Title: Bacteroides thetaiotaomicron BT_3839 – ABC transporter ATP-binding protein

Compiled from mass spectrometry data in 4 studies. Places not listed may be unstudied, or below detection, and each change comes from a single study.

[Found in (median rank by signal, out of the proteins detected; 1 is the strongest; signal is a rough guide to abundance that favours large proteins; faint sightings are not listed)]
  cultured cells	#950 of 2000 (3 studies, 870 to 1000)
  cultured cells (Bacteroides thetaiotaomicron with Agathobacter rectalis)	#1100 of 2000 (1 study)

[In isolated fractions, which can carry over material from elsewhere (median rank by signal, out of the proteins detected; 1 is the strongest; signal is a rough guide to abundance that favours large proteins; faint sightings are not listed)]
  cultured cells, membranes	#850 of 3200 (1 study)

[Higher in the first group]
  egg-white protein vs yeast protein as sole carbon source, in Bacteroides thetaiotaomicron VPI-5482 cultures in minimal medium: 3x (n=4)

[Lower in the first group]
  yeast protein vs glucose as sole carbon source, in Bacteroides thetaiotaomicron VPI-5482 cultures in minimal medium: 4.1x (n=3)